FGFR4 Fibroblast growth factor receptor 4, Homo sapiens

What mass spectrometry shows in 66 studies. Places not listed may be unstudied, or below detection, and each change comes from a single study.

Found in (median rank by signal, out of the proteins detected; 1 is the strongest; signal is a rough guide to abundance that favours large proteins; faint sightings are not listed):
temporal lobe  #790 of 3800 (1 study)
KM12C cells  #1300 of 6800 (1 study)
occipital cortex  #970 of 3800 (1 study)
parietal cortex  #1300 of 3700 (1 study)
urine  #1100 of 2400 (2 studies, 870 to 1300)
HSMM-C3 cells  #1500 of 4100 (1 study)
amniotic fluid  #1000 of 1800 (1 study)
blastocyst  #1900 of 5800 (1 study)
testis  #1200 of 2000 (1 study)
appendix  #1200 of 2000 (1 study)
induced hepatocytes  #2100 of 5900 (1 study)
tonsil  #1400 of 2200 (1 study)
frontal cortex  #1800 of 3700 (1 study)
Huh7 cells  #2800 of 7500 (8 studies, middle half 1500 to 3200)
brain  #2100 of 3800 (1 study)
LS174T cells  #2600 of 6000 (1 study)
HepG2 cells  #2900 of 7200 (11 studies, middle half 2400 to 3500)
RH36 cells  #2400 of 4300 (1 study)
Huh7 cells (Homo sapiens with Severe acute respiratory syndrome coronavirus 2)  #3300 of 7600 (1 study)
KM12SM cells  #3100 of 6700 (1 study)
Huh7 cells (Homo sapiens with SARS coronavirus)  #3100 of 6500 (1 study)
RD cells  #2800 of 5100 (1 study)
Huh7 cells (Homo sapiens with MERS coronavirus)  #3400 of 6900 (1 study)
SW620 cells  #3400 of 6800 (1 study)
MFM223 and MDA-MB-231 cells  #3600 of 6900 (1 study)
pluripotent stem cells  #3300 of 5600 (1 study)
SW1463 cells  #4200 of 8600 (1 study)
VL-17A cells  #3800 of 6100 (1 study)
germinal vesicle oocytes  #3700 of 6000 (1 study)
synovial membrane  #4000 of 7000 (1 study)
SW480 cells  #4000 of 6900 (1 study)
breast  #3800 of 5900 (1 study)
SNU-423 cells  #4100 of 6600 (1 study)
2-cell embryo  #4000 of 6100 (1 study)
SK-MEL-28 cells  #5500 of 11000 (1 study)
A549 cells  #4800 of 8000 (2 studies, 4300 to 5200)
A549-ACE2 cells  #4300 of 6300 (1 study)
Hep3B2.1-7 cells  #4500 of 6600 (1 study)
293T cells  #5000 of 7600 (1 study)
293T cells (Homo sapiens with Severe acute respiratory syndrome coronavirus 2)  #5100 of 7600 (1 study)

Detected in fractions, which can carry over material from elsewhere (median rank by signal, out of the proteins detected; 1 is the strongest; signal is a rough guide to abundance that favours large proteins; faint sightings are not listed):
colorectal cancer organoids, culture medium  #460 of 3700 (1 study)
LS1034 cells, culture medium  #890 of 5700 (1 study)
NCCIT cells, membranes  #820 of 3400 (1 study)
rhabdomyosarcoma cells, membranes  #820 of 3300 (1 study)
Huh7 cells, cytoplasm  #1700 of 5700 (1 study)

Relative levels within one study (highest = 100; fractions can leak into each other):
LCC2 cells 100, HCC1569 cells 38, HCC1954 cells 31, SK-BR-3 cells 23, down to MCF7 cells 17
HCC1419 cells 100, MDA-MB-157 cells 46, CAL-51 cells 42, HCC38 cells 38, down to SUM149PT cells 26
MDA-MB-453 cells 100, SUM185PE cells 12, HCC2157 cells 12, MDA-MB-468 cells 11, down to BT-549 cells 10
fractions of HEK293T cells: whole 100, microsomes 70, REEP5-positive ER membrane vesicles 31

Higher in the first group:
microsatellite stable colorectal cancer vs healthy colon [newly synthesized secreted proteins in culture medium of patient-derived colon organoids]: 12x (n=3)
3D bioreactor vs 2D plate culture, exomeres [conditioned medium of human DiFi colorectal cancer cells]: quantified only in Exomere 3D (n=3)
3D bioreactor vs 2D plate culture, supermeres [conditioned medium of human DiFi colorectal cancer cells]: 11x (n=3)
LYSET knockout vs wild type [lysosomes purified from human HEK293T cells]: 8.2x (n=3)
1 mM FAC vs untreated [human Huh7 hepatoma cells]: 1.6x (n=4)
10 mM FAC vs untreated [human Huh7 hepatoma cells]: 2.8x (n=4)
1 mM FAC with copper vs untreated [human Huh7 hepatoma cells]: 1.8x (n=4)
10 mM FAC with copper vs untreated [human Huh7 hepatoma cells]: 2x (n=4)
induced hepatocytes vs iPSCs, both control [induced hepatocytes differentiated from human iPSCs in culture vs human induced pluripotent stem cells]: 3.8x (n=5)
day 9 of differentiation vs day 0 iPSCs [human Ff-I01 iPSCs differentiated into hepatocyte-like cells in 2D culture]: 2.8x (n=3)
day 11 of differentiation vs day 0 iPSCs [human Ff-I01 iPSCs differentiated into hepatocyte-like cells in 2D culture]: 5.8x (n=3)
day 13 of differentiation vs day 0 iPSCs [human Ff-I01 iPSCs differentiated into hepatocyte-like cells in 2D culture]: 7.4x (n=3)
day 17 of differentiation vs day 0 iPSCs [human Ff-I01 iPSCs differentiated into hepatocyte-like cells in 2D culture]: 1.5x (n=2)
day 21 of differentiation vs day 0 iPSCs [human Ff-I01 iPSCs differentiated into hepatocyte-like cells in 2D culture]: 1.6x (n=3)
ATP6V1E1 knockdown vs non-targeting control [lysosomes isolated by Lyso-IP from human K562 CRISPRi cells (total lysosomal extract)]: 3.4x (n=3)
differentiation day 1 (24 h) vs proliferating myoblasts (day -1) [immortalized human KM155C25 skeletal muscle satellite cells]: 1.7x (n=3)
differentiation day 2 (48 h) vs proliferating myoblasts (day -1) [immortalized human KM155C25 skeletal muscle satellite cells]: 2.3x (n=3)
differentiation day 3 (72 h) vs proliferating myoblasts (day -1) [immortalized human KM155C25 skeletal muscle satellite cells]: 1.6x (n=3)
STARD7 shRNA knockdown vs control shRNA [human MCF7 breast cancer cells]: 1.7x (n=3)
Sertoli cell only syndrome vs obstructive azoospermia with normal spermatogenesis [formalin-fixed paraffin-embedded testis biopsies from men with azoospermia]: 2x (n=9)

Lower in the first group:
bleomycin (60 ug/mL, 72 h) vs DMSO control [human A549 lung adenocarcinoma cells]: 1.6x (n=5)
SARS-CoV-2 infection (24 h) vs uninfected [human A549-ACE2 cells]: 1.5x (n=2)
myelomeningocele vs healthy fetuses [amniotic fluid supernatant from human fetal pregnancies]: 1.9x (n=18)
Torin vs DMSO [cultured human cells (FamB set)]: 1.5x (n=4)
embryoid body differentiation vs undifferentiated stem cells [embryoid bodies differentiated from human H9 embryonic stem cells vs human H9 embryonic stem cells]: 2.2x (n=3)
embryoid body differentiation vs undifferentiated stem cells [embryoid bodies differentiated from human HS980 embryonic stem cells vs human HS980 embryonic stem cells]: 2.8x (n=3)
diclofenac plus interleukin-6 vs interleukin-6 alone [human HepG2 hepatoma cells]: 1.8x (n=3)
diclofenac vs DMSO vehicle [human HepG2 hepatoma cells]: 1.8x (n=3)
MERS-CoV infection (24 h) vs mock [human Huh7 hepatoma cells]: 1.5x (n=3)
10 µM DUBTAC A1 (48 h) vs DMSO [human Huh7 cells]: 1.7x (n=3)
Zika virus infection vs mock, in empty-vector control cells [human Huh7.5 hepatoma cells transduced with lentivirus]: 10x (n=4)
dengue virus 2 infection vs mock, in empty-vector control cells [human Huh7.5 hepatoma cells transduced with lentivirus]: 6.5x (n=5)
day 1 vs day 0 of neuronal differentiation [H9 human embryonic stem cells differentiating into induced neurons by NGN2 induction]: 2.4x (n=2)
day 2 vs day 0 of neuronal differentiation [H9 human embryonic stem cells differentiating into induced neurons by NGN2 induction]: 3.1x (n=2)
day 4 vs day 0 of neuronal differentiation [H9 human embryonic stem cells differentiating into induced neurons by NGN2 induction]: 18x (n=2)
day 6 vs day 0 of neuronal differentiation [H9 human embryonic stem cells differentiating into induced neurons by NGN2 induction]: 20x (n=2); this study has 2 more such comparisons
erdafitinib-resistant vs parental [human JMSU1 bladder cancer cells]: 1.9x (n=3)
tamoxifen-resistant (TAMR) vs parental, both serum-starved and unstimulated [human MCF7 breast cancer cells]: 3.1x (n=3)
long-term estrogen-deprived (LTED) cells in their own estrogen-free medium vs parental cells in normal medium [human MCF7 breast cancer cells]: quantified only in parental (n=3)
tamoxifen-resistant (TAMR) cells with 4-hydroxytamoxifen vs parental cells in normal medium [human MCF7 breast cancer cells]: 1.5x (n=3)
long-term estrogen deprivation vs parental regular medium [human MCF7 breast cancer cells]: 5.4x (n=3)
day 10 vs day 1 of differentiation, without IGF1 [primary human myotubes differentiated in culture from skeletal muscle myoblasts in serum-free medium]: quantified only in -IGF1 day 1 (n=4)
day 10 vs day 1 of differentiation, with IGF1 [primary human myotubes differentiated in culture from skeletal muscle myoblasts in serum-free medium]: 5x (n=4)
STAU1 knockdown vs control [human RD embryonal rhabdomyosarcoma cells]: 1.6x (n=3)
2% DMSO vs N2B27 medium without DMSO [human naive pluripotent stem cells differentiated in 2D culture toward trophectoderm]: 1.7x

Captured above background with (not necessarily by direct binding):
HA-SARS-CoV-2 ORF3 pull-down vs control pull-down [anti-HA pull-downs from human A549 cells expressing HA-tagged viral proteins]: 5.1x (n=4)
wild-type envelope pull-down vs control pull-down [anti-FLAG pull-downs from human Huh7 cells expressing FLAG-tagged dengue virus envelope protein]: 13x (n=3)
E273T envelope pull-down vs control pull-down [anti-FLAG pull-downs from human Huh7 cells expressing FLAG-tagged dengue virus envelope protein]: 12x (n=3)

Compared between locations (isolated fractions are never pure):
microsomes vs cell lysate [human HEK293T cells expressing cleavable epitope-tagged REEP5]: 1.5x lower (n=3)
HepG2 cells vs PH5CH hepatocytes [Homo sapiens]: 28x higher (n=3)

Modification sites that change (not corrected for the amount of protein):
S419 phosphorylation (P22455): 10% serum (10 min) vs untreated [human ML-1 cells]: 2.3x higher (n=4)
S573 phosphorylation (P22455): 10% serum (10 min) vs untreated [human BT-474 cells]: 2.4x higher (n=4)
S573 phosphorylation (P22455): 10% serum (10 min) vs untreated [human DLD-1 cells]: 11x higher (n=4)
S573 phosphorylation (P22455): 10% serum (10 min) vs untreated [human HepG2 cells]: 1.7x higher (n=4)
Y754 phosphorylation (P22455): 10% serum (10 min) vs untreated [human BT-474 cells]: 1.9x lower (n=4)